# Red blood cell metabolites in mice 4 days after 11 Gy gamma irradiation versus no irradiation, saline-infused

Mice infused with saline were exposed to 11 Gy of caesium-137 gamma radiation, delivered as two fractions three hours apart, or were not irradiated. This dose is myeloablative. Blood drawn by cardiac puncture four days later was extracted for red cell metabolites and measured by LC-MS in negative ion mode.

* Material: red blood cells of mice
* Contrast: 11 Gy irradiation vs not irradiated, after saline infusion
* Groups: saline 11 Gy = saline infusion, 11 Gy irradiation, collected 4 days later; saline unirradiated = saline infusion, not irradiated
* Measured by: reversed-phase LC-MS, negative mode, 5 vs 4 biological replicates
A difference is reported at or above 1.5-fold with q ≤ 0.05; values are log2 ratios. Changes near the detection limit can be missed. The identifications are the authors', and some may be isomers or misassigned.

Of 94 compounds compared, 4 were higher and 6 lower in “saline 11 Gy” than in “saline unirradiated”.

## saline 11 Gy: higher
* Picolinic acid  +1.4, 5/5 agree
* AMP  +0.9, 5/5 agree
* gamma-Glutamylalanine  +0.8, 5/5 agree
* Phosphocreatine  +0.8, 5/5 agree

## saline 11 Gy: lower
* UTP  -1.4, 5/5 agree
* Phosphoethanolamine  -1.0, 5/5 agree
* Stearidonic acid  -0.8, 5/5 agree
* Succinic acid  -0.6, 5/5 agree
* Erythrose 4-phosphate  -0.6, 5/5 agree
* Fumaric acid  -0.6, 5/5 agree

AMP and phosphocreatine increase while UTP falls, pointing to a change in the red cell nucleotide and energy pool. The TCA intermediates succinate and fumarate are lower, as are phosphoethanolamine and erythrose 4-phosphate, and picolinic acid is again raised.